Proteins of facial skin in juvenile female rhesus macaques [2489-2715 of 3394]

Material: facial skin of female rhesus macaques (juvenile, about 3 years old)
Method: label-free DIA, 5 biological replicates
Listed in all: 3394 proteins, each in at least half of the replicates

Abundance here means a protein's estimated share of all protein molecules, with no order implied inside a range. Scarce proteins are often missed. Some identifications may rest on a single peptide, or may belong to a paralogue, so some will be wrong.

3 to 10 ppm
A0A1D5Q0F3; A0A1D5Q0H3; A0A1D5Q1G9; A0A1D5Q2H6; A0A1D5Q622; A0A1D5Q6Y7; A0A1D5Q8U3; A0A1D5QAC7; A0A1D5QEH5; A0A1D5QEX4; A0A1D5QFL2; A0A1D5QGZ3; A0A1D5QI53; A0A1D5QIY2; A0A1D5QKM8; A0A1D5QKS3; A0A1D5QPB6; A0A1D5QPV5; A0A1D5QQY5; A0A1D5QTB6; A0A1D5QTJ7; A0A1D5QUH2; A0A1D5QWD2; A0A1D5QWI7; A0A1D5R4E3; A0A1D5R6F9; A0A1D5R7Q3; A0A1D5R9F9; A0A1D5REJ5.
A0A1D5RGR6; A0A1D5RIA9; A0A1D5RKV9; Alpha-2-macroglobulin like 1 (A2ML1); Acetoacetyl-CoA synthetase (AACS); Active breakpoint cluster region-related protein (ABR); Short/branched chain specific acyl-CoA dehydrogenase, mitochondrial (ACADSB); Apoptotic chromatin condensation inducer in the nucleus (ACIN1); acid phosphatase (ACP3); Lysophosphatidic acid phosphatase type 6 (ACP6); 2-aminoethanethiol dioxygenase (ADO); Delta-aminolevulinic acid dehydratase (ALAD); AP complex subunit sigma (AP1S2); ubiquitinyl hydrolase 1 (ATXN3); Eukaryotic translation elongation factor 1 epsilon-1 (BLOC1S5); Protein BRICK1 (BRK1); Cytochrome c oxidase assembly factor 7 (C1orf163); Complement C1q B chain (C1QB); Complement C5 (C5); Carbamoyl-phosphate synthetase 2, aspartate transcarbamylase, and dihydroorotase (CAD); Caspase-3 (CASP3); Coiled-coil and C2 domain-containing protein 1A (CC2D1A); Cell division cycle and apoptosis regulator protein 1 (CCAR1); Centromere protein V (CENPV); Neural cell adhesion molecule L1-like protein (CHL1); Collagen alpha-1(XXVIII) chain (COL28A1); Coatomer subunit epsilon (COPE); Coatomer subunit zeta (COPZ2); Coronin (CORO7).
Carboxypeptidase A4 (CPA4); Beta-catenin-like protein 1 (CTNNBL1); Probable ATP-dependent RNA helicase DDX46 (DDX46); DnaJ heat shock protein family (Hsp40) member B2 (DNAJB2); Dedicator of cytokinesis 9 (DOCK9); Dystonin (DST); Thymidylate kinase (DTYMK); Dynein light chain Tctex-type 3 (DYNLT3); Dysferlin (DYSF); Proteasome adapter and scaffold protein ECM29 (ECPAS); Elongation factor like GTPase 1 (EFL1); Hydroxymethylglutaryl-CoA lyase, mitochondrial (EGK_00374); Sulfhydryl oxidase (EGK_01890); Double-stranded RNA-binding protein Staufen homolog 1 (EGK_02313); Tubulin--tyrosine ligase-like protein 12 SET-like domain-containing protein (EGK_03126); Exocyst complex component (EGK_05436); Protein transport protein sec16 (EGK_07189); Kinesin-like protein KIF1C (EGK_08067); Tubulin beta chain (EGK_09508); Junctional-face membrane protein of 45 kDa-like protein (EGK_09872); Trans-1,2-dihydrobenzene-1,2-diol dehydrogenase (EGK_10862); Oxygen-dependent coproporphyrinogen-III oxidase, mitochondrial (EGK_11226); AP-1 complex subunit gamma (EGK_12965); 1-acyl-sn-glycerol-3-phosphate acyltransferase gamma (EGK_13191); Retinoic acid receptor responder protein 2 (EGK_14326); Heat shock 70 kDa protein 4L (EGK_16083); Ig-like domain-containing protein (EGK_18630); Nucleolar GTP-binding protein 1 (EGK_19405); Lysosome-associated membrane glycoprotein 2 (EGK_20887).
Cullin-4B (EGK_20888); EMILIN-2 (EMILIN2); Epidermal growth factor receptor substrate 15-like 1 (EPS15L1); Exosome complex component MTR3 (EXOSC6); F6PTP5; F6RCZ5; F6S5A2; F6SEH5; F6SXG0; F6T360; F6TKU8; F6TZC2; F6VD19; F6VH15; F6W8L6; F6W8T6; F6WLR7; F6Y568; F6YUT6; F6ZLW0; F7BLN5; F7CYX8; F7GSM0; F7GWU2; F7H0R2; F7H2U3; F7H9G5; F7HJF7; F7HKB4.
F7HQR3; G7MJ16; N-acetylgalactosamine kinase (GALK2); N-acetylgalactosamine-6-sulfatase (GALNS); Gigaxonin (GAN); Trifunctional purine biosynthetic protein adenosine-3 (GART); Interferon-induced guanylate-binding protein 1 (GBP1); GCN1 activator of EIF2AK4 (GCN1); folate gamma-glutamyl hydrolase (GGH); Glutathione peroxidase (GPX4); glutathione transferase (GSTA4); glutathione transferase (GSTT1); Guanylate kinase (GUK1); H9FN79; Host cell factor 1 (HCFC1); Beta-hexosaminidase (HEXA); Adenosine 5'-monophosphoramidase HINT3 (HINT3); Histocompatibility minor 13 (HM13); Hematopoietic prostaglandin D synthase (HPGDS); 2-hydroxyacyl-CoA lyase 2 (ILVBL); Integrin alpha-1 (ITGA1); Keratin 4 (KRT4); LIM domain 7 (LMO7); AAA+ ATPase domain-containing protein (LOC114674453); Heterogeneous nuclear ribonucleoprotein H2 (LOC703365); Complement C3 (LOC714514); Metaxin-1 (LOC717595); LDL receptor related protein associated protein 1 (LRPAP1); Lymphocyte specific protein 1 (LSP1).
Luc7-like protein (LUC7L3); DNA replication licensing factor MCM2 (MCM2); Malic enzyme (ME2); Enoyl-[acyl-carrier-protein] reductase, mitochondrial (MECR); Large ribosomal subunit protein uL1m (MRPL1); Large ribosomal subunit protein uL24m (MRPL24); Large ribosomal subunit protein mL49 (MRPL49); Small ribosomal subunit protein uS9m (MRPS9); Mitochondrial carrier homolog 2 (MTCH2); Myotubularin-related protein 10 (MTMR10); Myotubularin related protein 6 (MTMR6); Myosin light chain kinase 2, skeletal/cardiac muscle (MYLK2); N-acylethanolamine-hydrolyzing acid amidase (NAAA); NADH-ubiquinone oxidoreductase chain 6 (ND6); NADH dehydrogenase [ubiquinone] 1 alpha subcomplex assembly factor 3 (NDUFAF3); Neudesin (NENF); Nuclear factor 1 (NFIC); NIF3-like protein 1 (NIF3L1); Deaminated glutathione amidase (NIT1); N-terminal asparagine amidase (NTAN1); Nuclear migration protein nudC (NUDC); ADP-ribose pyrophosphatase, mitochondrial (NUDT9); Nucleoporin 205 (NUP205); Nucleoredoxin (NXN); Dynamin-like GTPase OPA1, mitochondrial (OPA1); Bifunctional phosphoribosylaminoimidazole carboxylase/phosphoribosylaminoimidazole succinocarboxamide synthetase (PAICS); Pro-apoptotic WT1 regulator (PAWR); Peroxisomal trans-2-enoyl-CoA reductase (PECR); 14 kDa phosphohistidine phosphatase (PHPT1).
Protein phosphatase 1 regulatory subunit 13 like (PPP1R13L); Serine/threonine-protein phosphatase 2A 56 kDa regulatory subunit (PPP2R5D); 5'-AMP-activated protein kinase subunit gamma-1 (PRKAG1); Pre-mRNA-processing-splicing factor 8 (PRPF8); 26S proteasome non-ATPase regulatory subunit 6 (PSMD6); Proteasome assembly chaperone 3 (PSMG3); Tyrosine-protein phosphatase non-receptor type 23 (PTPN23); Receptor-type tyrosine-protein phosphatase C (PTPRC); Transcriptional activator protein Pur-beta (PURB); Ras-related protein Rab-19 (RAB19); Geranylgeranyl transferase type-2 subunit alpha (RABGGTA); RAD21 cohesin complex component (RAD21); Serine hydrolase RBBP9 (RBBP9); Retinol dehydrogenase 16 (RDH16); Aminopeptidase B (RNPEP); Ribosomal L1 domain-containing protein 1 (RSL1D1); RNA 3'-terminal phosphate cyclase (RTCA); Protein S100-A13 (S100A13); Selenide, water dikinase 1 (SEPHS1); Serpin family A member 12 (SERPINA12); Gamma-sarcoglycan (SGCG); Small glutamine-rich tetratricopeptide repeat-containing protein alpha (SGTA); SH3 domain-containing protein 19 (SH3D19); SWI/SNF related, matrix associated, actin dependent regulator of chromatin subfamily c member 2 (SMARCC2); Sorting nexin-27 (SNX27); O-acyltransferase (SOAT1); SON DNA and RNA binding protein (SON); Spectrin alpha chain, erythrocytic 1 (SPTA1); Serine palmitoyltransferase 1 (SPTLC1).
Signal recognition particle 72 (SRP72); Sushi repeat-containing protein SRPX2 (Srpx2); Single-stranded DNA-binding protein, mitochondrial (SSBP1); Dolichyl-diphosphooligosaccharide--protein glycosyltransferase subunit STT3B (STT3B); Transcription elongation regulator 1 (TCERG1); THUMP domain-containing protein 1 (THUMPD1); Tight junction protein 2 (TJP2); TLE family member 1, transcriptional corepressor (TLE1); Protein kish (TMEM167A); Transmembrane protein 33 (TMEM33); EKC/KEOPS complex subunit TPRKB (TPRKB); Trafficking protein particle complex subunit (TRAPPC3); TRIO and F-actin binding protein (TRIOBP); Thyroid hormone receptor interactor 10 (TRIP10); Thyroid hormone receptor interactor 6 (TRIP6); Gamma-tubulin complex component (TUBGCP2); Ubiquitin-like modifier-activating enzyme 6 (UBA6); Ubiquitin associated protein 2 like (UBAP2L); Ubiquitin protein ligase E3 component n-recognin 4 (UBR4); ubiquitinyl hydrolase 1 (USP9X); vitamin-K-epoxide reductase (warfarin-sensitive) (VKORC1L1); WW domain binding protein 2 (WBP2); Exportin 7 (XPO7); Zinc finger and SCAN domain containing 18 (ZSCAN18).